Emerald ash borer gallery phloem versus adjacent phloem in green ash (Fraxinus pennsylvanica), negative-mode metabolomics

Emerald ash borer is an invasive beetle whose larvae tunnel through the phloem of ash trees. This tunnelling cuts off nutrient transport and kills susceptible North American species. Phloem punches were taken from heavily infested green ash trees growing in natural woodland near Ithaca, New York, either from a larval gallery or from nearby phloem with no visible gallery on the same tree. Extracts were profiled by widely targeted LC-MS/MS in negative ion mode, with compounds assigned from a spectral library.

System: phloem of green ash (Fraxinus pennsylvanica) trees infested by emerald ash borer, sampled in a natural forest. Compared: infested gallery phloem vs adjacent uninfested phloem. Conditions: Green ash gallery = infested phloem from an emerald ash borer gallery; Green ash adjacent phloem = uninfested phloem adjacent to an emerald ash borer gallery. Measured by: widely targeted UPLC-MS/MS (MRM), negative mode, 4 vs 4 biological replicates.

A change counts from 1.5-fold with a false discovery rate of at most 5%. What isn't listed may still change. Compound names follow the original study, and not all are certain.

Of 890 compounds compared, 41 were higher and 18 lower in “Green ash gallery” than in “Green ash adjacent phloem”.

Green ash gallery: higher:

| metabolite | fold change | replicates agreeing |
| --- | --- | --- |
| Isoceanothic acid | 40-fold | 4/4 |
| 23-Hydroxybetulinic acid | 35-fold | 4/4 |
| Ceanothic acid | 35-fold | 4/4 |
| Norarjunolic acid | 32-fold | 4/4 |
| Cadambagenic acid | 27-fold | 4/4 |
| Pomonic acid | 26-fold | 4/4 |
| Rutundic acid | 24-fold | 4/4 |
| 1-Oxo-siaresinolic acid (tentative) | 21-fold | 4/4 |
| 2alpha,3alpha,23-Trihydroxyurs-12,20(30)-dien-28-oic acid (tentative) | 21-fold | 4/4 |
| Cordianol D | 20-fold | 4/4 |
| Demethyloleuropein | 20-fold | 4/4 |
| 2,19-Dihydroxy-3-oxours-12-en-28-oic acid | 18-fold | 4/4 |
| 3beta,6beta,19alpha,24-Tetrahydroxyurs-12-en-28-oic acid | 18-fold | 4/4 |
| Glucaric acid | 17-fold | 4/4 |
| Euscaphic acid (tentative) | 16-fold | 4/4 |
| Galactaric acid | 15-fold | 4/4 |
| Corosolic acid (tentative) | 14-fold | 4/4 |
| 2-Hydroxyursolic acid (tentative) | 13-fold | 4/4 |
| Myrianthic acid | 13-fold | 4/4 |
| Madasiatic acid (tentative) | 13-fold | 4/4 |
| 2-Hydroxyoleanolic acid (tentative) | 13-fold | 4/4 |
| Feruloylsinapoyltartaric acid | 13-fold | 4/4 |
| Cordianol B (tentative) | 13-fold | 4/4 |
| Asiatic acid | 13-fold | 4/4 |
| Tormentic acid (tentative) | 11-fold | 4/4 |
| Sedoheptulose | 11-fold | 4/4 |
| 4-Hydroxy-2-oxoglutaric acid | 11-fold | 4/4 |
| 2,3,19,23-Tetrahydroxyolean-12-en-28-oic acid | 9.8-fold | 4/4 |
| Corosolic acid methyl ester | 8.1-fold | 4/4 |
| Dehydroandrographolide | 5.9-fold | 4/4 |
| Mandelic acid-β-glucoside | 5.6-fold | 4/4 |
| 2,3-Dihydroxybenzoic acid (tentative) | 5.2-fold | 4/4 |
| 3-Hydroxy-5-methylphenol 1-O-glucoside | 4.8-fold | 4/4 |
| 1-O-Caffeoyl-6-O-glucosylglucose | 4.7-fold | 4/4 |
| Mevalonic acid | 4.4-fold | 4/4 |
| Glycerophosphoglycerol | 4.3-fold | 4/4 |
| Glycerophosphoinositol | 4.1-fold | 4/4 |

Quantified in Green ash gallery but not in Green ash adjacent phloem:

| molecule | replicates detected |
| --- | --- |
| 4-O-Glucosyl-sinapic acid | 4/4 |
| 2-Deoxyribose 5-phosphate (tentative) | 4/4 |
| Hypolaetin (tentative) | 4/4 |
| Eriodictyol-7-O-(6''-acetyl)glucoside | 4/4 |

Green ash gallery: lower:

| metabolite | fold change | replicates agreeing |
| --- | --- | --- |
| Nystose | 24-fold | 4/4 |
| Stachyose | 22-fold | 4/4 |
| 2,5-Dihydroxyphenylacetate ethyl triglucoside | 19-fold | 4/4 |
| Maltotetraose | 12-fold | 4/4 |
| Verbascose | 8-fold | 4/4 |
| 1-Hydroxypinoresinol diglucoside (tentative) | 6-fold | 4/4 |
| Panose | 5.3-fold | 4/4 |
| 3-Methylaspartic acid | 4-fold | 4/4 |
| Galactinol | 4-fold | 4/4 |
| 2,5-Dihydroxybenzaldehyde | 3.4-fold | 4/4 |

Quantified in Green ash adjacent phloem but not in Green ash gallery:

| molecule | replicates detected |
| --- | --- |
| 2-Methylglutaric acid | 4/4 |
| Benzoyltartaric acid | 4/4 |
| 1-O-p-Coumaroyl-2-O-galloyl-4,6-HHDP-glucose | 4/4 |
| Fustin | 4/4 |
| Sibiricose A6 | 4/4 |
| 4-Hydroxyquinoline | 4/4 |
| 2-Propylsuccinic acid (tentative) | 4/4 |
| Taxifolin | 4/4 |

Most of the strongest increases in gallery tissue are pentacyclic triterpenoid acids of the ursane, oleanane and lupane types, such as asiatic, euscaphic, rutundic and 23-hydroxybetulinic acids. Many of these names are library matches among close isomers and are best read as a class. Raffinose-family and other storage oligosaccharides (stachyose, verbascose, nystose, maltotetraose) and the raffinose-family precursor galactinol are lower. Gallery samples contain larval feeding damage, frass and associated microbes as well as living phloem.